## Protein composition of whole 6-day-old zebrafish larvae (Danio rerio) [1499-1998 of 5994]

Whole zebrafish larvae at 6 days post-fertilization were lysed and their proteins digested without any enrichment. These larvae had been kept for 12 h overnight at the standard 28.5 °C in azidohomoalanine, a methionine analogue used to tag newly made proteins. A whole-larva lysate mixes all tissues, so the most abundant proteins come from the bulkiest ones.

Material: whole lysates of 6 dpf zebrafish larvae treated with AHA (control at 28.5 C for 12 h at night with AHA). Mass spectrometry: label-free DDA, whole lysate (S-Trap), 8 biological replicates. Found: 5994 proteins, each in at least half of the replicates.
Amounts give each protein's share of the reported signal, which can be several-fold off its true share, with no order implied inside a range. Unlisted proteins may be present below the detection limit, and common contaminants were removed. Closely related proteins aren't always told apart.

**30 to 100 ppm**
A0A0R4IC72 Complex I-B16.6
A0A2R8Q3D1 Uncharacterized protein
abcf1 ATP-binding cassette, sub-family F (GCN20), member 1
acat2 Acetyl-CoA acetyltransferase 2
ace Angiotensin-converting enzyme
adarb1b Adenosine deaminase RNA-specific B1b
add2 Adducin 2 (beta)
adrm1b Adhesion-regulating molecule 1
adss2 Adenylosuccinate synthetase isozyme 2
afdna Afadin, adherens junction formation factor a
agr2 Anterior gradient protein 2 homolog
agrn Agrin
ahsa1b AHA1, activator of heat shock protein ATPase homolog 1b
aimp2 Aminoacyl tRNA synthase complex-interacting multifunctional protein 2
aldh2.1 Aldehyde dehydrogenase 2 family member, tandem duplicate 1
anxa13l Annexin
anxa3a Annexin
AP1M1 AP-1 complex subunit mu-1
ap3b2 AP-3 complex subunit beta
ap3m2 AP-3 complex subunit mu-2
apmap Adipocyte plasma membrane-associated protein
apoc2 Apolipoprotein C-II
aqr Aquarius intron-binding spliceosomal factor
arf6 ADP-ribosylation factor 6
arhgap1 Rho GTPase-activating protein 1
arl3b ADP ribosylation factor-like GTPase 3b
atp2b3b Calcium-transporting ATPase
atp6v1c1b V-type proton ATPase subunit C 1-B
blmh Bleomycin hydrolase
blvrb Biliverdin reductase B
bxdc2 Brix domain-containing protein 2
c5 Complement component 5
cacnb1 Calcium channel voltage-dependent subunit beta 1
cahz Carbonic anhydrase
camk2db Calcium/calmodulin-dependent protein kinase
camk2ga Calcium/calmodulin-dependent protein kinase
capn1 Calcium-activated neutral proteinase 1
cars Cysteinyl-tRNA synthetase
cask Calcium/calmodulin-dependent serine protein kinase a
casp3a Caspase 3, apoptosis-related cysteine peptidase a
CAV1 Caveolin
cb1049 Glutamate--cysteine ligase
cb1074 PDZ domain-containing 1
cb1084 Carboxypeptidase vitellogenic-like
cb12 Polyadenylate-binding protein
cb367 Collagen, type IX, alpha 3
cb456 Aspartate carbamoyltransferase
cb853 Glycerol-3-phosphate dehydrogenase, mitochondrial
cb96 Ribose-phosphate diphosphokinase
cb995 DnaJ (Hsp40) homolog, subfamily C, member 5aa
Cdc42 Cell division control protein 42 homolog
cdh1 Cadherin-1
cdh2 Cadherin-2
cela1.6 Chymotrypsin-like elastase family member 1, tandem duplicate 6
celf2 CUGBP Elav-like family member 2
ces2b Carboxylesterase 2b
CH1073-380L12.2 Troponin I, skeletal, slow c
ch73-81e6.1 Vesicle-fusing ATPase
Chc1 Regulator of chromosome condensation 1
chmp1b Charged multivesicular body protein 1b
chunp6910 MCG1346-like protein
ciapin1 Anamorsin
clic2 Chloride intracellular channel protein
cnn3 Calponin
col11a1 Collagen, type XI, alpha 2
col14a1a Collagen, type XIV, alpha 1a
col5a1 Procollagen, type V, alpha 1
cope Coatomer subunit epsilon
cops2 COP9 signalosome complex subunit 2
cops4 COP9 signalosome complex subunit 4
coro1cb Coronin
cox4i2 Cytochrome c oxidase subunit 4
CPLX3b Complexin 3b
crabp1a Cellular retinoic acid-binding protein 1
cryba1c BetaA1c-crystallin
crygm2d15 Crystallin, gamma M2d15
cryl1 Crystallin, lambda 1
cstf2 Cleavage stimulation factor, 3' pre-RNA, subunit 2
ctsz Cathepsin X
cul3 Cullin 3
cul5 Cullin 5a
cyb5 Cyb5a protein
cyfip1 Cytoplasmic FMR1-interacting protein
dag Alpha-dystroglycan
dap Death-associated protein
dbnl Drebrin-like b
Dbp 17-beta-hydroxysteroid dehydrogenase type 4
dbt Dihydrolipoamide acetyltransferase component of pyruvate dehydrogenase complex
dctn1a Dynactin subunit 1
ddah1 Dimethylargininase
ddx46 RNA helicase
ddx6 RNA helicase
dhdh.2 Uncharacterized protein
dhrs11b Dehydrogenase/reductase (SDR family) member 11b
dhrs7ca Dehydrogenase/reductase SDR family member 7C-A
diras1a Small monomeric GTPase
dlg3 Discs, large homolog 3 (Drosophila)
DNCL2A Dynein light chain roadblock
dncli2 Dynein light intermediate chain
dpyd Dihydropyrimidine dehydrogenase [NADP(+)]
drb1 RNA-binding motif protein 45
dZ84G17.1 GDP-D-mannose dehydratase
E7FF92 Synaptotagmin
eci2 Enoyl-CoA delta isomerase 2
eef1da Eukaryotic translation elongation factor 1 delta a (guanine nucleotide exchange protein)
eff Ubiquitin-conjugating enzyme E2D 3
eif2c4 Protein argonaute-4
eif3ha Eukaryotic translation initiation factor 3 subunit H-A
eif3m Eukaryotic translation initiation factor 3 subunit M
eif4g1a Eukaryotic translation initiation factor 4 gamma, 1a
eif5b Eukaryotic translation initiation factor 5B
eml4 Uncharacterized protein
endoub Poly(U)-specific endoribonuclease
enoph1 Enolase-phosphatase E1
epd Ependymin
erh Enhancer of rudimentary homolog
erlin2 Erlin-2
f13a1b Coagulation factor XIII, A1 polypeptide b
fa94d03 Progesterone receptor membrane component 1
fam49bb Family with sequence similarity 49 member Bb
farsa Phenylalanine--tRNA ligase alpha subunit
farsb Phenylalanyl-tRNA synthetase beta subunit
fb18h07 PRP40 pre-mRNA processing factor 40 homolog A (Yeast)
fb53h09 Activated leukocyte cell adhesion molecule b
fb75b09 Protein lin-7 homolog
fbp1 Fructose-bisphosphatase
fc08b04 Dynein light intermediate chain
fc21a05 Poly-U-binding-splicing factor a
fc22d10 Cleavage stimulation factor 50 kDa subunit
fc27g02 S100 calcium-binding protein U
fc32h03 NADH-cytochrome b5 reductase
fd05a06 Formylglycinamide ribonucleotide amidotransferase
fe25e11 ADP-ribosylation factor-like 8A
fi16e01 Uncharacterized protein LOC327541
fi31d06 N-alpha-acetyltransferase 15, NatA auxiliary subunit b
fi38g05 Myosin heavy chain 4
fi89g10 RNA binding motif protein 12B
fj43h03 Transporter
fj49f11 Complex I-B15
fk37b01 Plexin b2a
fkbp9 Peptidylprolyl isomerase
fmr1 Synaptic functional regulator FMR1
ftcd Formimidoyltetrahydrofolate cyclodeaminase
fuca2 Alpha-L-fucosidase
g3bp1 GTPase-activating protein (SH3 domain)-binding protein 1
gale UDP-glucose 4-epimerase
ganaba Neutral alpha-glucosidase AB
gar1 H/ACA ribonucleoprotein complex subunit
gatd3 Glutamine amidotransferase-like class 1 domain-containing protein 3, mitochondrial
gca
glod4 Glyoxalase domain-containing protein 4
glsl Glutaminase
glyr1 Glyoxylate reductase 1 homolog
gmppb Mannose-1-phosphate guanylyltransferase catalytic subunit beta
gnb5b Guanine nucleotide-binding protein subunit beta-5b
gnmt Glycine N-methyltransferase
gnpda2 Glucosamine-6-phosphate isomerase
golgb1 Golgin B1
gpd1b Glycerol-3-phosphate dehydrogenase
gpib Glucose-6-phosphate isomerase
grb2 Growth factor receptor-bound protein 2
gsna Actin-depolymerizing factor
gsr Glutathione reductase
gstk1 Glutathione S-transferase kappa
guk1 Guanylate kinase
H2BC5 Histone H2B
hagh Hydroxyacylglutathione hydrolase, mitochondrial
hars Histidine--tRNA ligase
HDGFL3 PWWP domain-containing protein
hibch 3-hydroxyisobutyryl-CoA hydrolase, mitochondrial
hint1 Histidine triad nucleotide-binding protein 1
hm:zeh0024 Complex I-SGDH
hmgn1a Non-histone chromosomal protein HMG-14A-like
hmgn3 High mobility group nucleosome-binding domain-containing protein 3
hnrnph3 Heterogeneous nuclear ribonucleoprotein H3 (2H9)
hnrnpua Heterogeneous nuclear ribonucleoprotein Ua
hnrpa1 Zinc finger RNA-binding protein
hpdb 4-hydroxyphenylpyruvate dioxygenase
iglon5 IgLON family member 5 precursor
ik:tdsubc_2c6 SET nuclear proto-oncogene a
im:6908977 Small nuclear ribonucleoprotein Sm D2
im:6910498 Low molecular weight cytosolic acid phosphatase
im:6911985 Atlastin 3
im:7139055 DNA ligase
im:7140038 Prefoldin subunit 3
im:7145364 SEC24 homolog C, COPII coat complex component
im:7148194 RNA helicase
im:7148817 Small nuclear ribonucleoprotein polypeptide B2
im:7151238 Nuclear pore complex protein Nup96
im:7151472 Aldehyde dehydrogenase 16 family, member A1
im:7151758 Interferon-inducible double-stranded RNA-dependent protein kinase activator A homolog
im:7152666 CCCTC-binding factor
impdh2 Inosine-5'-monophosphate dehydrogenase 2
ipo9 Importin 9
irbp Retinol-binding protein 3
isoc1 Isochorismatase domain-containing protein 1
itgb4 Integrin beta
kera Keratocan
kmo Kynurenine 3-monooxygenase
lama4 Laminin, alpha 4
lamb1a Laminin, beta 1a
lars1a Leucyl-tRNA synthetase
leg1a Protein leg1a
lgals1l2 Galectin
LOC100380848 Serine/threonine-protein phosphatase
LOC107556619 Myosin, light chain 12, genome duplicate 2
LOC107562835 Small monomeric GTPase
LOC107568807 Histone-binding protein RBBP4
LOC107569465 Small monomeric GTPase
LOC107573465 WD repeat domain 5
LOC107582864 Serine/threonine-protein phosphatase
LOC107596568 Ubiquitin-conjugating enzyme E2D 1 (UBC4/5 homolog, yeast)
LOC107598735 LSM6 homolog, U6 small nuclear RNA and mRNA degradation-associated
LOC107674008 Tubulin alpha chain
LOC107691153 Signal peptidase complex catalytic subunit SEC11
LOC107700295 E2 ubiquitin-conjugating enzyme
LOC107728271 S-phase kinase-associated protein 1
LOC109059214 Ddb1 and cul4-associated factor 7
LOC109099543 Rac family small GTPase 3b
LOC563082 Complexin 2
lpl Lipoprotein lipase
lsm2 U6 snRNA-associated Sm-like protein LSm2
luc7l LUC7-like (S. cerevisiae)
mab21l1 Putative nucleotidyltransferase MAB21L1
man2b1 Alpha-mannosidase
mao Amine oxidase [flavin-containing]
map2k1 Mitogen-activated protein kinase kinase 1
map2k6 Dual-specificity mitogen-activated protein kinase kinase 6
mapk1 Mitogen-activated protein kinase
MAPK10 Mitogen-activated protein kinase
mapre2 Microtubule-associated protein RP/EB family member 2
MAT2AA S-adenosylmethionine synthase
med17 Mediator of RNA polymerase II transcription subunit 17
memo1 Mediator of ErbB2-driven cell motility 1
mgea5l O-GlcNAcase-like
micos13 MICOS complex subunit MIC13
mlec Malectin
mpp1 55 kDa erythrocyte membrane protein
mrpl24 Large ribosomal subunit protein uL24m
mt-atp6 ATP synthase F(0) complex subunit a
mt-nd1 NADH-ubiquinone oxidoreductase chain 1
mt-nd5 NADH-ubiquinone oxidoreductase chain 5
mtap S-methyl-5'-thioadenosine phosphorylase
mtrex Mtr4 exosome RNA helicase
mttp Microsomal triglyceride transfer protein large subunit
mybpc1 Myosin-binding protein C1
myh7bb Myosin, heavy chain 7B, cardiac muscle, beta b
nadl1.2 L1 cell adhesion molecule, paralog a
naxe NAD(P)H-hydrate epimerase
ncam1b Neural cell adhesion molecule 1b
ncbp2 Nuclear cap-binding protein subunit 2
ncln BOS complex subunit ncln
nduf8 NADH dehydrogenase [ubiquinone] 1 beta subcomplex subunit 8, mitochondrial
ndufab1 Acyl carrier protein
nedd8l
nhp2 H/ACA ribonucleoprotein complex subunit 2-like protein
nipsnap3 Nipsnap homolog 3A (C. elegans)
nmt1a Glycylpeptide N-tetradecanoyltransferase
np Purine nucleoside phosphorylase
npm2b Nucleophosmin/nucleoplasmin, 2b
nrcama Neuronal cell adhesion molecule a
nsfb Vesicle-fusing ATPase
nudc Nuclear distribution protein C homolog
nup155 Nucleoporin 155
nutf2 Nuclear transport factor 2
obscnb Obscurin, cytoskeletal calmodulin and titin-interacting RhoGEF b
opcml Opioid-binding protein/cell adhesion molecule-like
otos Otospiralin
oxct1b Succinyl-CoA:3-ketoacid-coenzyme A transferase
P4hb Protein disulfide-isomerase
Pacsin1 Protein kinase C and casein kinase substrate in neurons 3
pak2 Non-specific serine/threonine protein kinase
palm Paralemmin 1a
parp3
pbp Phosphatidylethanolamine binding protein
pcyt1aa Phosphate cytidylyltransferase 1, choline, alpha a
pgm3 Phosphoacetylglucosamine mutase
phr DNA photolyase
pitpna Phosphatidylinositol transfer protein, alpha
pitrm1 Presequence protease, mitochondrial
pklr Pyruvate kinase
pkm2a Pyruvate kinase
plaa Phospholipase A2-activating protein
plasticin Peripherin
plxna3 Plexin A3
poldip3 Polymerase (DNA-directed), delta-interacting protein 3
ppifb Peptidyl-prolyl cis-trans isomerase
ppm1aa Protein-serine/threonine phosphatase
ppp2r5b Serine/threonine protein phosphatase 2A regulatory subunit
ppp3cc Serine/threonine-protein phosphatase
prosc Pyridoxal phosphate homeostasis protein
prxl2a Peroxiredoxin-like 2A
ptbp1 Polypyrimidine tract-binding protein 1
pter Parathion hydrolase-related protein
ptgds Lipocalin-type prostaglandin D synthase-like protein
ptprsa Protein-tyrosine-phosphatase
ptx3a Pentraxin 3, long a
rab18b Ras-related protein Rab-18-B
rab1a RAB1A, member RAS oncogene family
rab41 RAB41, member RAS oncogene family
rab5a RAB5A, member RAS oncogene family
rab8 RAB8A, member RAS oncogene family
rad23ab UV excision repair protein RAD23
ranbp2
rap1gds1 Uncharacterized protein
rbfox1 RNA binding protein fox-1 homolog 1
rbm12 RNA-binding motif protein 12
rcn3 Reticulocalbin 3, EF-hand calcium-binding domain
rhbg Ammonium transporter Rh type B
rho Rhodopsin
rlbp1a Retinaldehyde-binding protein 1a
rmdn1 Regulator of microtubule dynamics 1
Rpb4 Retinol binding protein
rpl37 Ribosomal protein L37
rps6ka1 Ribosomal protein S6 kinase
rsu1 Ras suppressor protein 1
rufy3 RUN and FYVE domain-containing 3
s100v2 S100 calcium-binding protein V2
samm50 SAMM50 sorting and assembly machinery component
sart3 Spliceosome associated factor 3, U4/U6 recycling protein
sb:cb1007 Dimethylaniline monooxygenase
sb:cb183 Myelin basic protein
sb:cb294 Tmed9 protein
scamp5 Secretory carrier-associated membrane protein 5
scarb2b Lysosome membrane protein 2 isoform X1
scg2b Secretogranin-2b
sdr16c5 Short chain dehydrogenase/reductase family 16C, member 5
sec23a Protein transport protein Sec23A
sec31b SEC31 homolog B, COPII coat complex component
sephs1 Selenide, water dikinase 1
sept10 Septin
sept15 Septin
septin3 Neuronal-specific septin-3
serbp1b SERPINE1 mRNA-binding protein 1b
SERCA2 Calcium-transporting ATPase
sf3a3 Splicing factor 3a, subunit 3
sh3glb2 SH3-domain GRB2-like endophilin B2b
shbgl Sex hormone-binding globulin
si:ch1073-205c8.4 NEDD8-conjugating enzyme UBC12
si:ch211-107o10.3
si:ch211-113g11.6
si:ch211-139a5.3 Platelet-activating factor acetylhydrolase 1b, catalytic subunit 2
si:ch211-149g8.3 Oxysterol-binding protein
si:ch211-160d20.1 Calpain 12
si:ch211-190p8.2 Histone H2B
si:ch211-198a12.6 Si:ch211-198a12.6
si:ch211-214k9.2 ATP-dependent RNA helicase DDX1
si:ch211-214p16.3 Isoleucyl-tRNA synthetase
si:ch211-256m1.8 Isoaspartyl peptidase/L-asparaginase
si:ch211-258l4.7 Retinoblastoma-binding protein 9
si:ch211-264f5.6 Carcinoembryonic antigen-related cell adhesion molecule 5
si:ch211-271b14.1
si:ch211-276i12.9 Si:ch211-276i12.9
si:ch211-67n3.6 Internexin neuronal intermediate filament protein, alpha a
si:ch211-9d9.5 Dolichyl-diphosphooligosaccharide--protein glycosyltransferase subunit DAD1
si:ch73-22o12.1 Nectin cell adhesion molecule 3
si:ch73-345a19.2 Thiopurine S-methyltransferase
si:dkey-12h9.9 Calpain-3
si:dkey-162b23.4 Si:dkey-162b23.4
si:dkey-178k16.1 Si:dkey-178k16.1
si:dkey-183j2.10 Glutamate receptor
si:dkey-194c21.3 SH3 domain binding glutamic acid-rich protein like 3
si:dkey-21n12.2 Amino acid transporter
si:dkey-24b15.4 Insulin-like growth factor 2 mRNA-binding protein 2b
si:dkey-33c12.12 Si:dkey-33c12.12
si:dkey-46a12.1 Dimethylargininase
si:dkey-65b12.6 Si:dkey-65b12.6
si:dkey-8m7.1 Glutathione transferase
si:dkeyp-4f2.1 Si:dkeyp-4f2.1
si:dkeyp-77h1.4 Si:dkeyp-77h1.4
si:zc14a17.8 Dehydrogenase/reductase (SDR family) member 1
sirt2 NAD-dependent protein deacetylase
slc12a2 Solute carrier family 12 member 2
slc25a10 Solute carrier family 25 member 10
slc25a24 Mitochondrial adenyl nucleotide antiporter SLC25A24
slc25a3a Phosphate carrier protein, mitochondrial
slc25a6 ADP/ATP translocase
slc27a4 Solute carrier family 27 member 4
slc44a2 Choline transporter-like protein 2
slmapb Sarcolemma-associated protein b
spcs2 Microsomal signal peptidase 25 kDa subunit
Spt5 Transcription elongation factor SPT5
srsf6a Serine and arginine-rich-splicing factor 6a
st14 Suppressor of tumorigenicity 14 protein homolog
stag1b Stromal antigen 1b
sth Histone methyltransferase SmyD1a
stt3b Dolichyl-diphosphooligosaccharide--protein glycotransferase
stx3a
stxbp1b Syntaxin-binding protein 1
sult2st1 Sulfotransferase
sumo1 Small ubiquitin-related modifier 1
syncripl Synaptotagmin-binding, cytoplasmic RNA-interacting protein,-like
tbcb Tubulin folding cofactor B
tgm2b Transglutaminase 2b
thbs4b Thrombospondin-4-B
THO THO complex subunit 2
tia1l Cytotoxic granule-associated RNA-binding protein 1,-like
tnca Zmp:0000000846
tnpo2 Transportin 2 (importin 3, karyopherin beta 2b)
tpd52l2 Tpd52-like 2b
tpp1 Tripeptidyl aminopeptidase
tppp2 Tubulin polymerization-promoting protein family member 3
tpra Nucleoprotein TPR
tra2a Transformer 2 alpha homolog
trap1 TNF receptor-associated protein 1
tuba5 Tubulin alpha chain
ubr4 Ubiquitin protein ligase E3 component n-recognin 4
ubxn1 UBX domain-containing protein 1
ufl1 E3 UFM1-protein ligase 1
ufm1 Ubiquitin-fold modifier 1
uggt2 UDP-glucose glycoprotein glucosyltransferase 2
ugt1b1 UDP-glucuronosyltransferase
ugt2a7 UDP-glucuronosyltransferase
urah 5-hydroxyisourate hydrolase
urod Uroporphyrinogen decarboxylase
usp9 Ubiquitinyl hydrolase 1
vdp General vesicular transport factor p115
vimr2 Vimentin-related 2
vit Si:ch1073-291c23.1
vps29 Vacuolar protein sorting-associated protein 29
vwa5a von Willebrand factor A domain-containing 5A
wdr7 Uncharacterized protein
wdr82 WD repeat-containing protein 82
wu:fa14f09 Elongation factor-1, delta, b
wu:fa16h03 1-acylglycerol-3-phosphate O-acyltransferase 3
wu:fa97a05 DNA polymerase
wu:fa97d12 Collagen-binding protein
wu:fb09c07 Actin-related protein 2/3 complex subunit 5
wu:fb11c10 Tfg protein
wu:fb26a05 Basigin
wu:fb57c10 Activation peptide fragment 1
wu:fb68h07 translocase of Outer mitochondrial membrane 40 homolog (Yeast)
wu:fb82g12 DEK proto-oncogene
wu:fc11b08 L-threonine dehydrogenase
wu:fc41f10 Wu:fc21g02
wu:fc65a08 NOL1/NOP2/Sun domain family member 2
wu:fd51c05 Solute carrier family 38 member 4
wu:fd61b05 Metastasis-associated 1 family, member 2
wu:fi39b12 RNA helicase
wu:fi75f05 Forkhead box K1
wu:fj17f04 Palmitoyl-protein hydrolase 1
wu:fj51g06 Protein Z, vitamin K-dependent plasma glycoprotein a
wu:fj60e01 V-crk avian sarcoma virus CT10 oncogene homolog-like
wu:fx03e08 Phosphate-regulating endopeptidase homolog, X-linked
xpo1b Exportin 1 (CRM1 homolog, yeast) b
xpo7 Exportin 7
zc3h15 Zinc finger CCCH domain-containing protein 15
zgc:100801 Small monomeric GTPase
zgc:100871 Kilon
zgc:100926 Inositol-1-monophosphatase
zgc:101621 Sterol carrier protein 2b
zgc:103466 Four and a half LIM domains 2b
zgc:103583 Transthyretin
zgc:109720 Omega-amidase NIT2
zgc:109952 DNA-directed RNA polymerase subunit beta
zgc:109988 Synaptotagmin Vb
zgc:110389 Gc-globulin
zgc:110773 Mannose-6-phosphate isomerase
zgc:112340 NADH dehydrogenase [ubiquinone] 1 alpha subcomplex subunit 2
zgc:123210 High mobility group nucleosomal-binding domain 2
zgc:123333 Alpha-galactosidase
zgc:136281 DnaJ (Hsp40) homolog, subfamily C, member 8
zgc:136645 Myocilin
zgc:136730 Peptidyl-prolyl cis-trans isomerase
zgc:136869 GMP reductase
zgc:153186 Transgelin
zgc:153346 Glycerate kinase
zgc:154027 Calsequestrin
zgc:154097 RAN GTPase-activating protein 1a
zgc:158324 Solute carrier family 32 (GABA vesicular transporter), member 1
zgc:158423
zgc:158614 Apoptosis-inducing factor mitochondria-associated 4
zgc:171280 Membrane protein, palmitoylated 2a (MAGUK p55 subfamily member 2)
zgc:174944 Zgc:174944
zgc:55874 Acyl-CoA dehydrogenase family, member 8
zgc:55944 Aspartyl aminopeptidase
zgc:56315 Programmed cell death 5
zgc:56390 FUS RNA-binding protein
zgc:63952 Programmed cell death 6
zgc:65997
zgc:66195 Cytochrome c oxidase subunit
zgc:73118 Histone deacetylase complex subunit SAP18
zgc:77051 Phospholipid scramblase
zgc:77214 Secretory carrier-associated membrane protein
zgc:77734 Diazepam-binding inhibitor (GABA receptor modulator, acyl-CoA binding protein)
zgc:77760 Solute carrier family 25 (Carnitine/acylcarnitine translocase), member 20
zgc:77906 Dehydrogenase/reductase (SDR family) member 13-like 1
zgc:77938 Alcohol dehydrogenase 6
zgc:85675 Signal peptidase complex subunit 3
zgc:85790 Adenylate kinase 4, mitochondrial
zgc:85979 Pabpn1 protein
zgc:85981 Carboxypeptidase E
zgc:86632 Syntaxin 12
zgc:92472 Twf1b protein
zgc:92588 Small monomeric GTPase
zgc:92772 RAB11B, member RAS oncogene family, b
zgc:92903 Thioredoxin
zgc:92922 Protein transport protein Sec61 subunit beta
zgc:92923 V-type proton ATPase subunit F
znf638 Si:ch211-212k18.4